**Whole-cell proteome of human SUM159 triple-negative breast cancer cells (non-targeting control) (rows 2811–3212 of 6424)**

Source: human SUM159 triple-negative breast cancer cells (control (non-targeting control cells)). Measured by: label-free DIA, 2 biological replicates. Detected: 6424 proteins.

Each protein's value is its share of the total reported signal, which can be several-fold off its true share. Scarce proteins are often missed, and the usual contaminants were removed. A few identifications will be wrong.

CIAO2A, Cytosolic iron-sulfur assembly component 2A	30 ppm
POTEF, POTE ankyrin domain family member F	30 ppm
NLE1, Notchless protein homolog 1	30 ppm
SPECC1L, Cytospin-A	30 ppm
PARD3, Partitioning defective 3 homolog	30 ppm
TWF2, Twinfilin-2	30 ppm
ATP6V0A1, V-type proton ATPase 116 kDa subunit a 1	30 ppm
C5orf22, UPF0489 protein C5orf22	30 ppm
AFG2B, ATPase family gene 2 protein homolog B	30 ppm
GATD1, Glutamine amidotransferase-like class 1 domain-containing protein 1	30 ppm
SORT1, Sortilin	30 ppm
BAG4, BAG family molecular chaperone regulator 4	30 ppm
FRYL, Protein furry homolog-like	30 ppm
MAP2K7, Dual specificity mitogen-activated protein kinase kinase 7	30 ppm
MORC3, MORC family CW-type zinc finger protein 3	30 ppm
WDR6, tRNA (34-2'-O)-methyltransferase regulator WDR6	30 ppm
CDH2, Cadherin-2	30 ppm
SLC25A24, Mitochondrial adenyl nucleotide antiporter SLC25A24	30 ppm
HS1BP3, HCLS1-binding protein 3	30 ppm
MAP3K20, Mitogen-activated protein kinase kinase kinase 20	29 ppm
VPS25, Vacuolar protein-sorting-associated protein 25	29 ppm
SRPRB, Signal recognition particle receptor subunit beta	29 ppm
EPS15L1, Epidermal growth factor receptor substrate 15-like 1	29 ppm
SELENOF, Selenoprotein F	29 ppm
USP19, Ubiquitin carboxyl-terminal hydrolase 19	29 ppm
TRRAP, Transformation/transcription domain-associated protein	29 ppm
ENOSF1, Mitochondrial enolase superfamily member 1	29 ppm
DSCC1, Sister chromatid cohesion protein DCC1	29 ppm
IGBP1, Immunoglobulin-binding protein 1	29 ppm
NFYA, Nuclear transcription factor Y subunit alpha	29 ppm
EPB41, Protein 4.1	29 ppm
RSBN1, Lysine-specific demethylase 9	29 ppm
ZMYM3, Zinc finger MYM-type protein 3	29 ppm
CDC42BPA, Serine/threonine-protein kinase MRCK alpha	29 ppm
ZNHIT2, Zinc finger HIT domain-containing protein 2	29 ppm
SNTB1, Beta-1-syntrophin	29 ppm
BAG5, BAG family molecular chaperone regulator 5	29 ppm
SERPINB8, Serpin B8	29 ppm
XPO4, Exportin-4	29 ppm
RXRB, Retinoic acid receptor RXR-beta	29 ppm
DNAJC13, DnaJ homolog subfamily C member 13	29 ppm
KTI12, Protein KTI12 homolog	29 ppm
PSME3IP1, PSME3-interacting protein	29 ppm
EIF4EBP1, Eukaryotic translation initiation factor 4E-binding protein 1	29 ppm
TXLNA, Alpha-taxilin	29 ppm
PMPCA, Mitochondrial-processing peptidase subunit alpha	29 ppm
EIF3J, Eukaryotic translation initiation factor 3 subunit J	29 ppm
ACSS2, Acetyl-coenzyme A synthetase, cytoplasmic	29 ppm
MYPN, Myopalladin	29 ppm
SYNPO, Synaptopodin	29 ppm
VPS16, Vacuolar protein sorting-associated protein 16 homolog	29 ppm
PHKG2, Phosphorylase b kinase gamma catalytic chain, liver/testis isoform	29 ppm
CHMP4A, Charged multivesicular body protein 4a	29 ppm
TRIM21, E3 ubiquitin-protein ligase TRIM21	29 ppm
SRCAP, Helicase SRCAP	29 ppm
DSG2, Desmoglein-2	29 ppm
AIFM2, Ferroptosis suppressor protein 1	29 ppm
SNX3, Sorting nexin-3	29 ppm
TMEM214, Transmembrane protein 214	29 ppm
EXOC1, Exocyst complex component 1	29 ppm
CAVIN3, Caveolae-associated protein 3	29 ppm
KAT7, Histone acetyltransferase KAT7	29 ppm
POP4, Ribonuclease P protein subunit p29	29 ppm
CWC22, Pre-mRNA-splicing factor CWC22 homolog	29 ppm
ARHGEF10, Rho guanine nucleotide exchange factor 10	29 ppm
MEF2D, Myocyte-specific enhancer factor 2D	29 ppm
DDI2, Protein DDI1 homolog 2	29 ppm
FBXO4, F-box only protein 4	29 ppm
PPIL2, RING-type E3 ubiquitin-protein ligase PPIL2	29 ppm
MTOR, Serine/threonine-protein kinase mTOR	29 ppm
NDUFB7, NADH dehydrogenase [ubiquinone] 1 beta subcomplex subunit 7	29 ppm
ARIH2, E3 ubiquitin-protein ligase ARIH2	28 ppm
ZCCHC4, rRNA N(6)-adenosine-methyltransferase ZCCHC4	28 ppm
MINPP1, Multiple inositol polyphosphate phosphatase 1	28 ppm
SRPK1, SRSF protein kinase 1	28 ppm
UBE3C, Ubiquitin-protein ligase E3C	28 ppm
ROCK1, Rho-associated protein kinase 1	28 ppm
COMMD4, COMM domain-containing protein 4	28 ppm
RABGAP1, Rab GTPase-activating protein 1	28 ppm
APBB2, Amyloid beta precursor protein binding family B member 2	28 ppm
NME7, Nucleoside diphosphate kinase homolog 7	28 ppm
CAMK2G, Calcium/calmodulin-dependent protein kinase type II subunit gamma	28 ppm
CNPY3, Protein canopy homolog 3	28 ppm
FAHD2A, Oxaloacetate tautomerase FAHD2A, mitochondrial	28 ppm
UBQLN2, Ubiquilin-2	28 ppm
PSMB4, Proteasome subunit beta type-4	28 ppm
THBS1, Thrombospondin-1	28 ppm
PYCR1, Pyrroline-5-carboxylate reductase 1, mitochondrial	28 ppm
FBXO30, F-box only protein 30	28 ppm
ANKRD27, Ankyrin repeat domain-containing protein 27	28 ppm
OSBPL11, Oxysterol-binding protein-related protein 11	28 ppm
QKI, KH domain-containing RNA-binding protein QKI	28 ppm
SETD1A, Histone-lysine N-methyltransferase SETD1A	28 ppm
APPL2, DCC-interacting protein 13-beta	28 ppm
MRPS18B, Small ribosomal subunit protein mS40	28 ppm
AGO3, Protein argonaute-3	28 ppm
TUBGCP3, Gamma-tubulin complex component 3	28 ppm
FAF2, FAS-associated factor 2	28 ppm
SRFBP1, Serum response factor-binding protein 1	28 ppm
CSNK1E, Casein kinase I isoform epsilon	28 ppm
KDM3B, Lysine-specific demethylase 3B	28 ppm
UVRAG, UV radiation resistance-associated gene protein	28 ppm
STXBP5, Syntaxin-binding protein 5	28 ppm
MPDU1, Mannose-P-dolichol utilization defect 1 protein	28 ppm
ALCAM, CD166 antigen	28 ppm
TEX264, Testis-expressed protein 264	28 ppm
GOLGA4, Golgin subfamily A member 4	28 ppm
EIF2B5, Translation initiation factor eIF2B subunit epsilon	28 ppm
CENPO, Centromere protein O	28 ppm
EXOSC3, Exosome complex component RRP40	28 ppm
CDC45, Cell division control protein 45 homolog	28 ppm
NFIX, Nuclear factor 1 X-type	28 ppm
HPS6, BLOC-2 complex member HPS6	28 ppm
VPS11, Vacuolar protein sorting-associated protein 11 homolog	28 ppm
PPAN, Suppressor of SWI4 1 homolog	28 ppm
NSUN6, tRNA (cytosine(72)-C(5))-methyltransferase NSUN6	28 ppm
BIRC6, Dual E2 ubiquitin-conjugating enzyme/E3 ubiquitin-protein ligase BIRC6	28 ppm
MRPL3, Large ribosomal subunit protein uL3m	28 ppm
INTS2, Integrator complex subunit 2	28 ppm
DCP1A, mRNA-decapping enzyme 1A	28 ppm
TRABD, TraB domain-containing protein	28 ppm
MED4, Mediator of RNA polymerase II transcription subunit 4	28 ppm
MYCBP2, E3 ubiquitin-protein ligase MYCBP2	27 ppm
DNAJB12, DnaJ homolog subfamily B member 12	27 ppm
TRIP12, E3 ubiquitin-protein ligase TRIP12	27 ppm
CIT, Citron Rho-interacting kinase	27 ppm
GINS1, DNA replication complex GINS protein PSF1	27 ppm
TTI1, TELO2-interacting protein 1 homolog	27 ppm
DDX49, Probable ATP-dependent RNA helicase DDX49	27 ppm
DERL1, Derlin-1	27 ppm
REXO4, RNA exonuclease 4	27 ppm
TANC2, Protein TANC2	27 ppm
PHKB, Phosphorylase b kinase regulatory subunit beta	27 ppm
LNPEP, Leucyl-cystinyl aminopeptidase	27 ppm
VCPIP1, Deubiquitinating protein VCPIP1	27 ppm
DNMBP, Dynamin-binding protein	27 ppm
PTAR1, Protein prenyltransferase alpha subunit repeat-containing protein 1	27 ppm
STAMBP, STAM-binding protein	27 ppm
TMED5, Transmembrane emp24 domain-containing protein 5	27 ppm
H2BC12/H2BC12L/H2BC5/…, Histone H2B type 1-K	27 ppm
EZH2, Histone-lysine N-methyltransferase EZH2	27 ppm
COG6, Conserved oligomeric Golgi complex subunit 6	27 ppm
PARP12, Protein mono-ADP-ribosyltransferase PARP12	27 ppm
NOL12, Nucleolar protein 12	27 ppm
EFEMP1, EGF-containing fibulin-like extracellular matrix protein 1	27 ppm
TMF1, TATA element modulatory factor	27 ppm
NPTN, Neuroplastin	27 ppm
RBMX2, RNA-binding motif protein, X-linked 2	27 ppm
ZBTB21, Zinc finger and BTB domain-containing protein 21	27 ppm
CDK17, Cyclin-dependent kinase 17	27 ppm
HIRA, Protein HIRA	27 ppm
REEP5, Receptor expression-enhancing protein 5	27 ppm
CHTOP, Chromatin target of PRMT1 protein	27 ppm
KAT8, Histone acetyltransferase KAT8	27 ppm
NSUN4, 5-cytosine rRNA methyltransferase NSUN4	27 ppm
STK32C, Serine/threonine-protein kinase 32C	27 ppm
RPS6KA4, Ribosomal protein S6 kinase alpha-4	27 ppm
IFRD1, Interferon-related developmental regulator 1	27 ppm
MAP1S, Microtubule-associated protein 1S	27 ppm
MICALL1, MICAL-like protein 1	27 ppm
POLR3C, DNA-directed RNA polymerase III subunit RPC3	27 ppm
CCS, Copper chaperone for superoxide dismutase	27 ppm
WIPI2, WD repeat domain phosphoinositide-interacting protein 2	27 ppm
ACAD11, Acyl-CoA dehydrogenase family member 11	27 ppm
GIT1, ARF GTPase-activating protein GIT1	27 ppm
YIF1A, Protein YIF1A	27 ppm
NDUFS1, NADH-ubiquinone oxidoreductase 75 kDa subunit, mitochondrial	27 ppm
MRPS15, Small ribosomal subunit protein uS15m	27 ppm
PIP4K2B, Phosphatidylinositol 5-phosphate 4-kinase type-2 beta	27 ppm
HIP1, Huntingtin-interacting protein 1	27 ppm
MBLAC2, Acyl-coenzyme A thioesterase MBLAC2	27 ppm
QSER1, Glutamine and serine-rich protein 1	27 ppm
AKT1, RAC-alpha serine/threonine-protein kinase	27 ppm
FAM114A2, Protein FAM114A2	27 ppm
NEXN, Nexilin	27 ppm
NT5C2, Cytosolic purine 5'-nucleotidase	27 ppm
GRK2, Beta-adrenergic receptor kinase 1	27 ppm
MED9, Mediator of RNA polymerase II transcription subunit 9	27 ppm
DVL1, Segment polarity protein dishevelled homolog DVL-1	27 ppm
EXOC8, Exocyst complex component 8	27 ppm
GPAT4, Glycerol-3-phosphate acyltransferase 4	27 ppm
TUT7, Terminal uridylyltransferase 7	27 ppm
SUPV3L1, ATP-dependent RNA helicase SUPV3L1, mitochondrial	26 ppm
FUCA2, Plasma alpha-L-fucosidase	26 ppm
SPPL2A, Signal peptide peptidase-like 2A	26 ppm
LPCAT1, Lysophosphatidylcholine acyltransferase 1	26 ppm
NANS, N-acetylneuraminate-9-phosphate synthase	26 ppm
RREB1, Ras-responsive element-binding protein 1	26 ppm
GLUL, Glutamine synthetase	26 ppm
CLPP, ATP-dependent Clp protease proteolytic subunit, mitochondrial	26 ppm
AFG3L2, Mitochondrial inner membrane m-AAA protease component AFG3L2	26 ppm
URI1, Unconventional prefoldin RPB5 interactor 1	26 ppm
OSBPL5, Oxysterol-binding protein-related protein 5	26 ppm
TFB2M, Dimethyladenosine transferase 2, mitochondrial	26 ppm
KLHL18, Kelch-like protein 18	26 ppm
SPANXD/SPANXC, Sperm protein associated with the nucleus on the X chromosome D	26 ppm
DOCK7, Dedicator of cytokinesis protein 7	26 ppm
ZFYVE16, Zinc finger FYVE domain-containing protein 16	26 ppm
TSC22D4, TSC22 domain family protein 4	26 ppm
EXOC5, Exocyst complex component 5	26 ppm
MEAF6, Chromatin modification-related protein MEAF6	26 ppm
ZNG1B/ZNG1A, Zinc-regulated GTPase metalloprotein activator 1B	26 ppm
UFSP2, Ufm1-specific protease 2	26 ppm
CROT, Peroxisomal carnitine O-octanoyltransferase	26 ppm
PARP4, Protein mono-ADP-ribosyltransferase PARP4	26 ppm
TAF6, Transcription initiation factor TFIID subunit 6	26 ppm
EHMT2, Histone-lysine N-methyltransferase EHMT2	26 ppm
PIP4K2C, Phosphatidylinositol 5-phosphate 4-kinase type-2 gamma	26 ppm
ANKZF1, tRNA endonuclease ANKZF1	26 ppm
ORC4, Origin recognition complex subunit 4	26 ppm
QTRT2, Queuine tRNA-ribosyltransferase accessory subunit 2	26 ppm
UBAP2L, Ubiquitin-associated protein 2-like	26 ppm
DAGLB, Diacylglycerol lipase-beta	26 ppm
USP13, Ubiquitin carboxyl-terminal hydrolase 13	26 ppm
RPF2, Ribosome production factor 2 homolog	26 ppm
COG4, Conserved oligomeric Golgi complex subunit 4	26 ppm
STK11IP, Serine/threonine-protein kinase 11-interacting protein	26 ppm
CDC34, Ubiquitin-conjugating enzyme E2 R1	26 ppm
AP3M1, AP-3 complex subunit mu-1	26 ppm
EIF1, Eukaryotic translation initiation factor 1	26 ppm
CXXC1, CXXC-type zinc finger protein 1	26 ppm
FPGT, Fucose-1-phosphate guanylyltransferase	26 ppm
MED22, Mediator of RNA polymerase II transcription subunit 22	26 ppm
STRIP2, Striatin-interacting protein 2	26 ppm
PPP2R2D, Serine/threonine-protein phosphatase 2A 55 kDa regulatory subunit B delta isoform	26 ppm
KEAP1, Kelch-like ECH-associated protein 1	26 ppm
CRBN, Protein cereblon	26 ppm
ATP2B4, Plasma membrane calcium-transporting ATPase 4	26 ppm
SMARCA2, SWI/SNF-related matrix-associated actin-dependent regulator of chromatin subfamily A member 2	26 ppm
RABGEF1, Rab5 GDP/GTP exchange factor	26 ppm
NR2C2, Nuclear receptor subfamily 2 group C member 2	26 ppm
ACTR8, Actin-related protein 8	26 ppm
EEF2K, Eukaryotic elongation factor 2 kinase	26 ppm
AIMP1, Aminoacyl tRNA synthase complex-interacting multifunctional protein 1	26 ppm
MLH1, DNA mismatch repair protein Mlh1	26 ppm
USP11, Ubiquitin carboxyl-terminal hydrolase 11	26 ppm
SAP30, Histone deacetylase complex subunit SAP30	26 ppm
TGFBI, Transforming growth factor-beta-induced protein ig-h3	26 ppm
Q6ZSR9, Uncharacterized protein FLJ45252	26 ppm
ATG16L1, Autophagy-related protein 16-1	26 ppm
GRB2, Growth factor receptor-bound protein 2	26 ppm
UIMC1, BRCA1-A complex subunit RAP80	26 ppm
NCKIPSD, NCK-interacting protein with SH3 domain	26 ppm
GDAP2, Ganglioside-induced differentiation-associated protein 2	25 ppm
NBAS, NBAS subunit of NRZ tethering complex	25 ppm
ARAP3, Arf-GAP with Rho-GAP domain, ANK repeat and PH domain-containing protein 3	25 ppm
BROX, BRO1 domain-containing protein BROX	25 ppm
THAP12, 52 kDa repressor of the inhibitor of the protein kinase	25 ppm
ANKS1A, Ankyrin repeat and SAM domain-containing protein 1A	25 ppm
TBC1D2, TBC1 domain family member 2A	25 ppm
ABR, Active breakpoint cluster region-related protein	25 ppm
P3H4, Endoplasmic reticulum protein SC65	25 ppm
RBPMS, RNA-binding protein with multiple splicing	25 ppm
PUS7L, Pseudouridylate synthase PUS7L	25 ppm
HMBS, Porphobilinogen deaminase	25 ppm
POLE2, DNA polymerase epsilon subunit 2	25 ppm
PHRF1, PHD and RING finger domain-containing protein 1	25 ppm
POLR3G, DNA-directed RNA polymerase III subunit RPC7	25 ppm
SINHCAF, SIN3-HDAC complex-associated factor	25 ppm
ANKRD52, Serine/threonine-protein phosphatase 6 regulatory ankyrin repeat subunit C	25 ppm
PMPCB, Mitochondrial-processing peptidase subunit beta	25 ppm
CHUK, Inhibitor of nuclear factor kappa-B kinase subunit alpha	25 ppm
TRMT61A, tRNA (adenine(58)-N(1))-methyltransferase catalytic subunit TRMT61A	25 ppm
ABCD3, ATP-binding cassette sub-family D member 3	25 ppm
WDR13, WD repeat-containing protein 13	25 ppm
NUB1, NEDD8 ultimate buster 1	25 ppm
LZTFL1, Leucine zipper transcription factor-like protein 1	25 ppm
TTF2, Transcription termination factor 2	25 ppm
ATP2B1, Plasma membrane calcium-transporting ATPase 1	25 ppm
FBRS, Probable fibrosin-1	25 ppm
TENT2, Poly(A) RNA polymerase GLD2	25 ppm
SLC25A22, Mitochondrial glutamate carrier 1	25 ppm
GNE, Bifunctional UDP-N-acetylglucosamine 2-epimerase/N-acetylmannosamine kinase	25 ppm
TPP1, Tripeptidyl-peptidase 1	25 ppm
TCAF1, TRPM8 channel-associated factor 1	25 ppm
POLR3D, DNA-directed RNA polymerase III subunit RPC4	25 ppm
LENG1, Leukocyte receptor cluster member 1	25 ppm
IVNS1ABP, Influenza virus NS1A-binding protein	25 ppm
ZNF592, Zinc finger protein 592	25 ppm
UXT, Protein UXT	25 ppm
ANKRD17, Ankyrin repeat domain-containing protein 17	25 ppm
WDR41, WD repeat-containing protein 41	25 ppm
PXK, PX domain-containing protein kinase-like protein	25 ppm
ELOA, Elongin-A	25 ppm
BIN1, Myc box-dependent-interacting protein 1	25 ppm
NCAPH, Condensin complex subunit 2	25 ppm
PCBP4, Poly(rC)-binding protein 4	25 ppm
PIK3CB, Phosphatidylinositol 4,5-bisphosphate 3-kinase catalytic subunit beta isoform	25 ppm
ECE1, Endothelin-converting enzyme 1	25 ppm
TSR3, 18S rRNA aminocarboxypropyltransferase	25 ppm
PHF19, PHD finger protein 19	25 ppm
DAPK3, Death-associated protein kinase 3	25 ppm
PYGO2, Pygopus homolog 2	25 ppm
MRPL58, Large ribosomal subunit protein mL62	25 ppm
BAZ1A, Bromodomain adjacent to zinc finger domain protein 1A	25 ppm
STXBP4, Syntaxin-binding protein 4	25 ppm
AFDN, Afadin	25 ppm
SHOC2, Leucine-rich repeat protein SHOC-2	25 ppm
VPS13A, Intermembrane lipid transfer protein VPS13A	25 ppm
MASTL, Serine/threonine-protein kinase greatwall	25 ppm
ASS1, Argininosuccinate synthase	25 ppm
CWF19L2, CWF19-like protein 2	25 ppm
GTF2A1, Transcription initiation factor IIA subunit 1	25 ppm
PRPF39, Pre-mRNA-processing factor 39	25 ppm
PPA2, Inorganic pyrophosphatase 2, mitochondrial	25 ppm
NSMCE3, Non-structural maintenance of chromosomes element 3 homolog	25 ppm
CTDP1, RNA polymerase II subunit A C-terminal domain phosphatase	25 ppm
MED1, Mediator of RNA polymerase II transcription subunit 1	25 ppm
GOLIM4, Golgi integral membrane protein 4	25 ppm
PHF14, PHD finger protein 14	25 ppm
LRRFIP2, Leucine-rich repeat flightless-interacting protein 2	25 ppm
GGA1, ADP-ribosylation factor-binding protein GGA1	25 ppm
MCAT, Malonyl-CoA-acyl carrier protein transacylase, mitochondrial	25 ppm
HS2ST1, Heparan sulfate 2-O-sulfotransferase 1	25 ppm
RRS1, Ribosome biogenesis regulatory protein homolog	25 ppm
RALBP1, RalA-binding protein 1	24 ppm
CCDC93, Coiled-coil domain-containing protein 93	24 ppm
PACSIN3, Protein kinase C and casein kinase substrate in neurons protein 3	24 ppm
TMA16, Translation machinery-associated protein 16	24 ppm
BRD3, Bromodomain-containing protein 3	24 ppm
USP4, Ubiquitin carboxyl-terminal hydrolase 4	24 ppm
TRUB1, Pseudouridylate synthase TRUB1	24 ppm
GINS2, DNA replication complex GINS protein PSF2	24 ppm
OSBPL1A, Oxysterol-binding protein-related protein 1	24 ppm
RNF181, E3 ubiquitin-protein ligase RNF181	24 ppm
POLR3E, DNA-directed RNA polymerase III subunit RPC5	24 ppm
TGS1, Trimethylguanosine synthase	24 ppm
PRPF18, Pre-mRNA-splicing factor 18	24 ppm
COX19, Cytochrome c oxidase assembly protein COX19	24 ppm
INPPL1, Phosphatidylinositol 3,4,5-trisphosphate 5-phosphatase 2	24 ppm
BIN3, Bridging integrator 3	24 ppm
ATXN3, Ataxin-3	24 ppm
PHPT1, 14 kDa phosphohistidine phosphatase	24 ppm
PHAX, Phosphorylated adapter RNA export protein	24 ppm
NISCH, Nischarin	24 ppm
EXOC4, Exocyst complex component 4	24 ppm
SUMF1, Formylglycine-generating enzyme	24 ppm
NR2F6, Nuclear receptor subfamily 2 group F member 6	24 ppm
FAM136A, Protein FAM136A	24 ppm
KNTC1, Kinetochore-associated protein 1	24 ppm
AIDA, Axin interactor, dorsalization-associated protein	24 ppm
CBR3, Carbonyl reductase [NADPH] 3	24 ppm
RBM6, RNA-binding protein 6	24 ppm
TNRC18, Trinucleotide repeat-containing gene 18 protein	24 ppm
MAP2K4, Dual specificity mitogen-activated protein kinase kinase 4	24 ppm
HSPA13, Heat shock 70 kDa protein 13	24 ppm
TRIM47, E3 ubiquitin-protein ligase TRIM47	24 ppm
ATF7IP, Activating transcription factor 7-interacting protein 1	24 ppm
ELMO2, Engulfment and cell motility protein 2	24 ppm
TRADD, Tumor necrosis factor receptor type 1-associated DEATH domain protein	24 ppm
NAA25, N-alpha-acetyltransferase 25, NatB auxiliary subunit	24 ppm
FYTTD1, UAP56-interacting factor	24 ppm
GADD45GIP1, Large ribosomal subunit protein mL64	24 ppm
TMED2, Transmembrane emp24 domain-containing protein 2	24 ppm
CENPF, Centromere protein F	24 ppm
FAM83D, Protein FAM83D	24 ppm
ZNF668, Zinc finger protein 668	24 ppm
ABRAXAS2, BRISC complex subunit Abraxas 2	24 ppm
TRAPPC12, Trafficking protein particle complex subunit 12	24 ppm
MICAL3, [F-actin]-monooxygenase MICAL3	24 ppm
HDGFL2, Hepatoma-derived growth factor-related protein 2	24 ppm
NRBP1, Nuclear receptor-binding protein	24 ppm
PSMD8, 26S proteasome non-ATPase regulatory subunit 8	24 ppm
HMG20B, SWI/SNF-related matrix-associated actin-dependent regulator of chromatin subfamily E member 1-related	24 ppm
ATXN2, Ataxin-2	24 ppm
PIP4K2A, Phosphatidylinositol 5-phosphate 4-kinase type-2 alpha	24 ppm
AURKB, Aurora kinase B	24 ppm
COL8A1, Collagen alpha-1(VIII) chain	24 ppm
CARHSP1, Calcium-regulated heat-stable protein 1	24 ppm
ZNF148, Zinc finger protein 148	24 ppm
OTUD4, OTU domain-containing protein 4	24 ppm
SKIC2, Superkiller complex protein 2	24 ppm
PDCD2, Programmed cell death protein 2	24 ppm
IBTK, Inhibitor of Bruton tyrosine kinase	24 ppm
NAGK, N-acetyl-D-glucosamine kinase	24 ppm
HSPG2, Basement membrane-specific heparan sulfate proteoglycan core protein	24 ppm
EP300, Histone acetyltransferase p300	24 ppm
TIA1, Cytotoxic granule associated RNA binding protein TIA1	24 ppm
GEMIN8, Gem-associated protein 8	24 ppm
TEAD1, Transcriptional enhancer factor TEF-1	24 ppm
RPL21, Large ribosomal subunit protein eL21	24 ppm
KNOP1, Lysine-rich nucleolar protein 1	24 ppm
YIF1B, Protein YIF1B	24 ppm
RABEP2, Rab GTPase-binding effector protein 2	24 ppm
SHTN1, Shootin-1	24 ppm
RABGGTA, Geranylgeranyl transferase type-2 subunit alpha	24 ppm
TRAPPC10, Trafficking protein particle complex subunit 10	24 ppm
FBXL6, F-box/LRR-repeat protein 6	24 ppm
KDM5A, Lysine-specific demethylase 5A	24 ppm
RAB34, Ras-related protein Rab-34	24 ppm
HLCS, Biotin--protein ligase	24 ppm
RBCK1, RanBP-type and C3HC4-type zinc finger-containing protein 1	24 ppm
CCZ1B/CCZ1, Vacuolar fusion protein CCZ1 homolog B	24 ppm
TRMT5, tRNA (guanine(37)-N(1))-methyltransferase	24 ppm
ITPA, Inosine triphosphate pyrophosphatase	24 ppm
VPS35L, VPS35 endosomal protein-sorting factor-like	23 ppm
MED19, Mediator of RNA polymerase II transcription subunit 19	23 ppm
CDC42BPB, Serine/threonine-protein kinase MRCK beta	23 ppm
TBRG4, FAST kinase domain-containing protein 4	23 ppm
THEM6, Protein THEM6	23 ppm
SYNJ2, Synaptojanin-2	23 ppm
HAGH, Hydroxyacylglutathione hydrolase, mitochondrial	23 ppm